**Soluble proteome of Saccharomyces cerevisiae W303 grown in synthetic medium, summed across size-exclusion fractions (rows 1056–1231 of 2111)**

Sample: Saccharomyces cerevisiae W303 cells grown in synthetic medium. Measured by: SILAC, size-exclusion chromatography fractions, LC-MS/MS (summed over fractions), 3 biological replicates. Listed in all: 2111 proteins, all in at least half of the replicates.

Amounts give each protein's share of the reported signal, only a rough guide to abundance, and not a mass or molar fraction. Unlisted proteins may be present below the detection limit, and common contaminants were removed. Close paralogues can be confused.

{"gene": "IGO1", "accession": "P53897", "name": "mRNA stability protein IGO1", "share (ppm)": 28}
{"gene": "LOC1", "accession": "P43586", "name": "60S ribosomal subunit assembly/export protein LOC1", "share (ppm)": 28}
{"gene": "YRB2", "accession": "P40517", "name": "Ran-specific GTPase-activating protein 2", "share (ppm)": 28}
{"gene": "VPS13", "accession": "Q07878", "name": "Intermembrane lipid transfer protein VPS13", "share (ppm)": 28}
{"gene": "AAH1", "accession": "P53909", "name": "Adenine deaminase", "share (ppm)": 28}
{"gene": "LEC1", "accession": "Q06839", "name": "PX domain-containing protein LEC1", "share (ppm)": 28}
{"gene": "TMT1", "accession": "P32643", "name": "Trans-aconitate 3-methyltransferase", "share (ppm)": 27}
{"gene": "SNF4", "accession": "P12904", "name": "5'-AMP-activated protein kinase subunit gamma", "share (ppm)": 27}
{"gene": "DUT1", "accession": "P33317", "name": "Deoxyuridine 5'-triphosphate nucleotidohydrolase", "share (ppm)": 27}
{"gene": "UBR1", "accession": "P19812", "name": "E3 ubiquitin-protein ligase UBR1", "share (ppm)": 27}
{"gene": "MNP1", "accession": "P53163", "name": "Large ribosomal subunit protein bL12m", "share (ppm)": 27}
{"gene": "YMR178W", "accession": "Q03219", "name": "Uncharacterized protein YMR178W", "share (ppm)": 27}
{"gene": "SAP185", "accession": "P40856", "name": "SIT4-associating protein SAP185", "share (ppm)": 27}
{"gene": "NRD1", "accession": "P53617", "name": "Protein NRD1", "share (ppm)": 27}
{"gene": "MYO4", "accession": "P32492", "name": "Myosin-4", "share (ppm)": 27}
{"gene": "SHE3", "accession": "P38272", "name": "SWI5-dependent HO expression protein 3", "share (ppm)": 27}
{"gene": "HPM1", "accession": "P40481", "name": "Histidine protein methyltransferase 1", "share (ppm)": 27}
{"gene": "RPO31", "accession": "P04051", "name": "DNA-directed RNA polymerase III subunit RPC1", "share (ppm)": 27}
{"gene": "SPB1", "accession": "P25582", "name": "27S pre-rRNA (guanosine(2922)-2'-O)-methyltransferase", "share (ppm)": 26}
{"gene": "SKI2", "accession": "P35207", "name": "Antiviral helicase SKI2", "share (ppm)": 26}
{"gene": "PWP2", "accession": "P25635", "name": "Periodic tryptophan protein 2", "share (ppm)": 26}
{"gene": "TPK2", "accession": "P06245", "name": "cAMP-dependent protein kinase type 2", "share (ppm)": 26}
{"gene": "SEM1", "accession": "O94742", "name": "26S proteasome complex subunit SEM1", "share (ppm)": 26}
{"gene": "SEC9", "accession": "P40357", "name": "Protein transport protein SEC9", "share (ppm)": 26}
{"gene": "GIM5", "accession": "Q04493", "name": "Prefoldin subunit 5", "share (ppm)": 26}
{"gene": "AIM9", "accession": "P40053", "name": "Altered inheritance of mitochondria protein 9, mitochondrial", "share (ppm)": 26}
{"gene": "TAF5", "accession": "P38129", "name": "SAGA complex/transcription factor TFIID complex subunit TAF5", "share (ppm)": 26}
{"gene": "BUD14", "accession": "P27637", "name": "Bud site selection protein 14", "share (ppm)": 26}
{"gene": "ROK1", "accession": "P45818", "name": "ATP-dependent RNA helicase ROK1", "share (ppm)": 26}
{"gene": "CKB2", "accession": "P38930", "name": "Casein kinase II subunit beta'", "share (ppm)": 26}
{"gene": "PRX1", "accession": "P34227", "name": "Peroxiredoxin PRX1, mitochondrial", "share (ppm)": 26}
{"gene": "RIX7", "accession": "Q07844", "name": "Ribosome biogenesis ATPase RIX7", "share (ppm)": 26}
{"gene": "UBP3", "accession": "Q01477", "name": "Ubiquitin carboxyl-terminal hydrolase 3", "share (ppm)": 26}
{"gene": "KEL3", "accession": "Q08979", "name": "Kelch repeat-containing protein 3", "share (ppm)": 25}
{"gene": "CDC39", "accession": "P25655", "name": "General negative regulator of transcription subunit 1", "share (ppm)": 25}
{"gene": "BAT2", "accession": "P47176", "name": "Branched-chain-amino-acid aminotransferase, cytosolic", "share (ppm)": 25}
{"gene": "MNN2", "accession": "P38069", "name": "Alpha-1,2-mannosyltransferase MNN2", "share (ppm)": 25}
{"gene": "TFG2", "accession": "P41896", "name": "Transcription initiation factor IIF subunit beta", "share (ppm)": 25}
{"gene": "COG8", "accession": "Q04632", "name": "Conserved oligomeric Golgi complex subunit 8", "share (ppm)": 25}
{"gene": "YPR127W", "accession": "Q06494", "name": "Putative pyridoxal reductase", "share (ppm)": 25}
{"gene": "IMH1", "accession": "Q06704", "name": "Golgin IMH1", "share (ppm)": 25}
{"gene": "MNN9", "accession": "P39107", "name": "Mannan polymerase complexes subunit MNN9", "share (ppm)": 25}
{"gene": "RAV1", "accession": "P47104", "name": "Regulator of V-ATPase in vacuolar membrane protein 1", "share (ppm)": 25}
{"gene": "ZTA1", "accession": "P38230", "name": "Probable quinone oxidoreductase", "share (ppm)": 25}
{"gene": "MET18", "accession": "P40469", "name": "DNA repair/transcription protein MET18/MMS19", "share (ppm)": 25}
{"gene": "YCP4", "accession": "P25349", "name": "Flavoprotein-like protein YCP4", "share (ppm)": 24}
{"gene": "NMT1", "accession": "P14743", "name": "Glycylpeptide N-tetradecanoyltransferase", "share (ppm)": 24}
{"gene": "SSF1/SSF2", "accession": "P38789", "name": "Ribosome biogenesis protein SSF1", "share (ppm)": 24}
{"gene": "HEM13", "accession": "P11353", "name": "Oxygen-dependent coproporphyrinogen-III oxidase", "share (ppm)": 24}
{"gene": "RFC4", "accession": "P40339", "name": "Replication factor C subunit 4", "share (ppm)": 24}
{"gene": "PBY1", "accession": "P38254", "name": "Probable tubulin--tyrosine ligase PBY1", "share (ppm)": 24}
{"gene": "CAJ1", "accession": "P39101", "name": "Protein CAJ1", "share (ppm)": 24}
{"gene": "YDR248C", "accession": "Q03786", "name": "Probable gluconokinase", "share (ppm)": 24}
{"gene": "ATP14", "accession": "Q12349", "name": "ATP synthase subunit H, mitochondrial", "share (ppm)": 24}
{"gene": "RIX1", "accession": "P38883", "name": "Pre-rRNA-processing protein RIX1", "share (ppm)": 24}
{"gene": "DOS2", "accession": "P54858", "name": "Protein DOS2", "share (ppm)": 24}
{"gene": "NOP14", "accession": "Q99207", "name": "Nucleolar complex protein 14", "share (ppm)": 24}
{"gene": "VTA1", "accession": "Q06263", "name": "Vacuolar protein sorting-associated protein VTA1", "share (ppm)": 24}
{"gene": "RFC1", "accession": "P38630", "name": "Replication factor C subunit 1", "share (ppm)": 24}
{"gene": "GRE2", "accession": "Q12068", "name": "NADPH-dependent methylglyoxal reductase GRE2", "share (ppm)": 24}
{"gene": "ENT2", "accession": "Q05785", "name": "Epsin-2", "share (ppm)": 23}
{"gene": "TRA1", "accession": "P38811", "name": "SAGA complex/NuA4 acetyltransferase complex subunit TRA1", "share (ppm)": 23}
{"gene": "GCV1", "accession": "P48015", "name": "Aminomethyltransferase, mitochondrial", "share (ppm)": 23}
{"gene": "TAH1", "accession": "P25638", "name": "TPR repeat-containing protein associated with Hsp90", "share (ppm)": 23}
{"gene": "RTS1", "accession": "P38903", "name": "Serine/threonine-protein phosphatase 2A 56 kDa regulatory subunit delta isoform", "share (ppm)": 23}
{"gene": "ATP16", "accession": "Q12165", "name": "ATP synthase subunit delta, mitochondrial", "share (ppm)": 23}
{"gene": "EMP47", "accession": "P43555", "name": "Protein EMP47", "share (ppm)": 23}
{"gene": "NOT3", "accession": "P06102", "name": "General negative regulator of transcription subunit 3", "share (ppm)": 23}
{"gene": "BRO1", "accession": "P48582", "name": "Vacuolar-sorting protein BRO1", "share (ppm)": 23}
{"gene": "YOL057W", "accession": "Q08225", "name": "Probable dipeptidyl peptidase 3", "share (ppm)": 23}
{"gene": "HXT3", "accession": "P32466", "name": "Low-affinity glucose transporter HXT3", "share (ppm)": 23}
{"gene": "SSP120", "accession": "P39931", "name": "Protein SSP120", "share (ppm)": 23}
{"gene": "STU2", "accession": "P46675", "name": "Protein STU2", "share (ppm)": 23}
{"gene": "YPR172W", "accession": "Q06608", "name": "Pyridoxamine 5'-phosphate oxidase homolog", "share (ppm)": 23}
{"gene": "SMY2", "accession": "P32909", "name": "Protein SMY2", "share (ppm)": 23}
{"gene": "GRH1", "accession": "Q04410", "name": "GRASP65 homolog protein 1", "share (ppm)": 23}
{"gene": "LCP5", "accession": "P40079", "name": "U3 small nucleolar ribonucleoprotein protein LCP5", "share (ppm)": 23}
{"gene": "GSH2", "accession": "Q08220", "name": "Glutathione synthetase GSH2", "share (ppm)": 23}
{"gene": "MCM2", "accession": "P29469", "name": "DNA replication licensing factor MCM2", "share (ppm)": 23}
{"gene": "KCS1", "accession": "Q12494", "name": "Inositol hexakisphosphate kinase 1", "share (ppm)": 22}
{"gene": "SMC3", "accession": "P47037", "name": "Structural maintenance of chromosomes protein 3", "share (ppm)": 22}
{"gene": "URM1", "accession": "P40554", "name": "Ubiquitin-related modifier 1", "share (ppm)": 22}
{"gene": "EMI2", "accession": "Q04409", "name": "Putative glucokinase-2", "share (ppm)": 22}
{"gene": "RFC3", "accession": "P38629", "name": "Replication factor C subunit 3", "share (ppm)": 22}
{"gene": "HOG1", "accession": "P32485", "name": "Mitogen-activated protein kinase HOG1", "share (ppm)": 22}
{"gene": "ECM1", "accession": "P39715", "name": "Shuttling pre-60S factor ECM1", "share (ppm)": 22}
{"gene": "COG3", "accession": "P40094", "name": "Conserved oligomeric Golgi complex subunit 3", "share (ppm)": 22}
{"gene": "UFD2", "accession": "P54860", "name": "E4 ubiquitin-protein ligase UFD2", "share (ppm)": 22}
{"gene": "GGA2", "accession": "P38817", "name": "ADP-ribosylation factor-binding protein GGA2", "share (ppm)": 22}
{"gene": "RIB5", "accession": "P38145", "name": "Riboflavin synthase", "share (ppm)": 22}
{"gene": "SSA4", "accession": "P22202", "name": "Heat shock protein SSA4", "share (ppm)": 22}
{"gene": "ARP9", "accession": "Q05123", "name": "Actin-like protein ARP9", "share (ppm)": 22}
{"gene": "GEA1", "accession": "P47102", "name": "ARF guanine-nucleotide exchange factor 1", "share (ppm)": 22}
{"gene": "SDO1", "accession": "Q07953", "name": "Ribosome maturation protein SDO1", "share (ppm)": 22}
{"gene": "KRE9", "accession": "P39005", "name": "Cell wall synthesis protein KRE9", "share (ppm)": 22}
{"gene": "TIM9", "accession": "O74700", "name": "Mitochondrial import inner membrane translocase subunit TIM9", "share (ppm)": 22}
{"gene": "NPL6", "accession": "P32832", "name": "Chromatin structure-remodeling complex subunit RSC7", "share (ppm)": 22}
{"gene": "YCR090C", "accession": "P25654", "name": "UPF0587 protein YCR090C", "share (ppm)": 22}
{"gene": "TRM8", "accession": "Q12009", "name": "tRNA (guanine-N(7)-)-methyltransferase", "share (ppm)": 22}
{"gene": "RFA3", "accession": "P26755", "name": "Replication factor A protein 3", "share (ppm)": 22}
{"gene": "RTF1", "accession": "P53064", "name": "RNA polymerase-associated protein RTF1", "share (ppm)": 22}
{"gene": "RRP1", "accession": "P35178", "name": "Ribosomal RNA-processing protein 1", "share (ppm)": 21}
{"gene": "SOL2", "accession": "P37262", "name": "6-phosphogluconolactonase-like protein 2", "share (ppm)": 21}
{"gene": "PAN5", "accession": "P38787", "name": "2-dehydropantoate 2-reductase", "share (ppm)": 21}
{"gene": "LSM2", "accession": "P38203", "name": "LSM complex subunit LSM2", "share (ppm)": 21}
{"gene": "CKI1", "accession": "P20485", "name": "Choline kinase", "share (ppm)": 21}
{"gene": "BNA3", "accession": "P47039", "name": "Probable kynurenine--oxoglutarate transaminase BNA3", "share (ppm)": 21}
{"gene": "DCP2", "accession": "P53550", "name": "m7GpppN-mRNA hydrolase", "share (ppm)": 21}
{"gene": "SUB1", "accession": "P54000", "name": "RNA polymerase II transcriptional coactivator SUB1", "share (ppm)": 21}
{"gene": "ETT1", "accession": "Q08421", "name": "Enhancer of translation termination 1", "share (ppm)": 21}
{"gene": "FOL2", "accession": "P51601", "name": "GTP cyclohydrolase 1", "share (ppm)": 21}
{"gene": "EMP70", "accession": "P32802", "name": "Transmembrane 9 superfamily member 1", "share (ppm)": 21}
{"gene": "HMT1", "accession": "P38074", "name": "Protein arginine N-methyltransferase 1", "share (ppm)": 21}
{"gene": "VAN1", "accession": "P23642", "name": "Mannan polymerase I complex VAN1 subunit", "share (ppm)": 21}
{"gene": "COG6", "accession": "P53959", "name": "Conserved oligomeric Golgi complex subunit 6", "share (ppm)": 21}
{"gene": "SYH1", "accession": "Q02875", "name": "SMY2 homolog 2", "share (ppm)": 21}
{"gene": "TMA16", "accession": "Q08687", "name": "Translation machinery-associated protein 16", "share (ppm)": 21}
{"gene": "ESF1", "accession": "Q06344", "name": "Pre-rRNA-processing protein ESF1", "share (ppm)": 21}
{"gene": "NTH1", "accession": "P32356", "name": "Cytosolic neutral trehalase", "share (ppm)": 21}
{"gene": "GYP5", "accession": "Q12344", "name": "GTPase-activating protein GYP5", "share (ppm)": 21}
{"gene": "MAK16", "accession": "P10962", "name": "Protein MAK16", "share (ppm)": 21}
{"gene": "OTU2", "accession": "P38747", "name": "OTU domain-containing protein 2", "share (ppm)": 21}
{"gene": "CSL4", "accession": "P53859", "name": "Exosome complex component CSL4", "share (ppm)": 21}
{"gene": "AIM21", "accession": "P40563", "name": "Altered inheritance of mitochondria protein 21", "share (ppm)": 21}
{"gene": "RTT106", "accession": "P40161", "name": "Histone chaperone RTT106", "share (ppm)": 20}
{"gene": "RTT103", "accession": "Q05543", "name": "Regulator of Ty1 transposition protein 103", "share (ppm)": 20}
{"gene": "INP53", "accession": "Q12271", "name": "Polyphosphatidylinositol phosphatase INP53", "share (ppm)": 20}
{"gene": "TYR1", "accession": "P20049", "name": "Prephenate dehydrogenase [NADP(+)]", "share (ppm)": 20}
{"gene": "KRE5", "accession": "P22023", "name": "Killer toxin-resistance protein 5", "share (ppm)": 20}
{"gene": "ATG42", "accession": "P38109", "name": "Vacuolar serine-type carboxypeptidase ATG42", "share (ppm)": 20}
{"gene": "TMA46", "accession": "Q12000", "name": "Translation machinery-associated protein 46", "share (ppm)": 20}
{"gene": "CUB1", "accession": "Q08977", "name": "Cu(2+) suppressing and bleomycin sensitive protein 1", "share (ppm)": 20}
{"gene": "YCR051W", "accession": "P25631", "name": "Ankyrin repeat-containing protein YCR051W", "share (ppm)": 20}
{"gene": "RRP9", "accession": "Q06506", "name": "Ribosomal RNA-processing protein 9", "share (ppm)": 20}
{"gene": "AKR1", "accession": "P39010", "name": "Palmitoyltransferase AKR1", "share (ppm)": 20}
{"gene": "RET1", "accession": "P22276", "name": "DNA-directed RNA polymerase III subunit RPC2", "share (ppm)": 20}
{"gene": "MSH2", "accession": "P25847", "name": "DNA mismatch repair protein MSH2", "share (ppm)": 20}
{"gene": "NFU1", "accession": "P32860", "name": "NifU-like protein, mitochondrial", "share (ppm)": 20}
{"gene": "SSK2", "accession": "P53599", "name": "MAP kinase kinase kinase SSK2", "share (ppm)": 20}
{"gene": "RRP46", "accession": "P53256", "name": "Exosome complex component RRP46", "share (ppm)": 20}
{"gene": "TAF12", "accession": "Q03761", "name": "SAGA complex/transcription factor TFIID complex subunit TAF12", "share (ppm)": 20}
{"gene": "VID27", "accession": "P40157", "name": "Vacuolar import and degradation protein 27", "share (ppm)": 20}
{"gene": "PUF4", "accession": "P25339", "name": "Pumilio homology domain family member 4", "share (ppm)": 20}
{"gene": "GDH2", "accession": "P33327", "name": "NAD-specific glutamate dehydrogenase", "share (ppm)": 20}
{"gene": "YGL041W-A", "accession": "P0C5N3", "name": "Uncharacterized protein YGL041W-A, mitochondrial", "share (ppm)": 20}
{"gene": "RCL1", "accession": "Q08096", "name": "rRNA processing protein RCL1", "share (ppm)": 20}
{"gene": "MAK5", "accession": "P38112", "name": "ATP-dependent RNA helicase MAK5", "share (ppm)": 20}
{"gene": "NMA1", "accession": "Q06178", "name": "Nicotinamide/nicotinic acid mononucleotide adenylyltransferase 1", "share (ppm)": 19}
{"gene": "NSA1", "accession": "P53136", "name": "Ribosome biogenesis protein NSA1", "share (ppm)": 19}
{"gene": "SDA1", "accession": "P53313", "name": "Protein SDA1", "share (ppm)": 19}
{"gene": "HSM3", "accession": "P38348", "name": "DNA mismatch repair protein HSM3", "share (ppm)": 19}
{"gene": "UTR2", "accession": "P32623", "name": "Congo red hypersensitive protein 2", "share (ppm)": 19}
{"gene": "TDA10", "accession": "P42938", "name": "Probable ATP-dependent kinase TDA10", "share (ppm)": 19}
{"gene": "RTT102", "accession": "P53330", "name": "Regulator of Ty1 transposition protein 102", "share (ppm)": 19}
{"gene": "TY2B-C/TY2B-LR1/TY2B-GR2/…", "accession": "P25384", "name": "Transposon Ty2-C Gag-Pol polyprotein", "share (ppm)": 19}
{"gene": "TAF6", "accession": "P53040", "name": "SAGA complex/transcription factor TFIID complex subunit TAF6", "share (ppm)": 19}
{"gene": "ADE8", "accession": "P04161", "name": "Phosphoribosylglycinamide formyltransferase", "share (ppm)": 19}
{"gene": "RPL37A", "accession": "P49166", "name": "Large ribosomal subunit protein eL37A", "share (ppm)": 19}
{"gene": "LSM4", "accession": "P40070", "name": "LSM complex subunit LSM4", "share (ppm)": 19}
{"gene": "YGR130C", "accession": "P53278", "name": "Uncharacterized protein YGR130C", "share (ppm)": 19}
{"gene": "KIC1", "accession": "P38692", "name": "Serine/threonine-protein kinase KIC1", "share (ppm)": 19}
{"gene": "YHI9", "accession": "P38765", "name": "Uncharacterized isomerase YHI9", "share (ppm)": 19}
{"gene": "KTR3", "accession": "P38130", "name": "Probable mannosyltransferase KTR3", "share (ppm)": 19}
{"gene": "SSO1", "accession": "P32867", "name": "Protein SSO1", "share (ppm)": 19}
{"gene": "HIS6", "accession": "P40545", "name": "1-(5-phosphoribosyl)-5-[(5-phosphoribosylamino)methylideneamino] imidazole-4-carboxamide isomerase", "share (ppm)": 19}
{"gene": "SSH1", "accession": "P38353", "name": "Sec sixty-one protein homolog", "share (ppm)": 19}
{"gene": "NOP8", "accession": "Q08287", "name": "60S ribosome subunit biogenesis protein NOP8", "share (ppm)": 18}
{"gene": "RLP7", "accession": "P40693", "name": "Ribosome biogenesis protein RLP7", "share (ppm)": 18}
{"gene": "RUD3", "accession": "Q12234", "name": "GRIP domain-containing protein RUD3", "share (ppm)": 18}
{"gene": "APL2", "accession": "P36000", "name": "AP-1 complex subunit beta-1", "share (ppm)": 18}
{"gene": "RRP40", "accession": "Q08285", "name": "Exosome complex component RRP40", "share (ppm)": 18}
{"gene": "UTP5", "accession": "Q04177", "name": "U3 small nucleolar RNA-associated protein 5", "share (ppm)": 18}
{"gene": "SER3", "accession": "P40054", "name": "D-3-phosphoglycerate dehydrogenase 1", "share (ppm)": 18}
{"gene": "CCW14", "accession": "O13547", "name": "Covalently-linked cell wall protein 14", "share (ppm)": 18}
{"gene": "BCP1", "accession": "Q06338", "name": "Protein BCP1", "share (ppm)": 18}
{"gene": "SHS1", "accession": "Q07657", "name": "Seventh homolog of septin 1", "share (ppm)": 18}